# Gallus gallus Lysozyme C (LYZ)

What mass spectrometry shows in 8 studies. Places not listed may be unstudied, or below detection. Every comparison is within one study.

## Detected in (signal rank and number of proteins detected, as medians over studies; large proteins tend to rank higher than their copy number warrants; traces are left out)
• egg vitelline membrane — rank 1 of 120 (1 study)
• eggshell — rank 28 of 95 (1 study)
• egg yolk — rank 35 of 58 (1 study)
• brain — rank 420 of 6300 (1 study)
• bursa of Fabricius (Gallus gallus with Reticuloendotheliosis virus) — rank 950 of 5600 (1 study)
• skeletal muscle — rank 700 of 1000 (1 study)
• liver — rank 2900 of 5300 (1 study)

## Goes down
• resilient vs susceptible birds, 48 h after H7N1 HPAIV infection, in blood plasma of Ross 308 broiler chickens: 4.9× (n=2)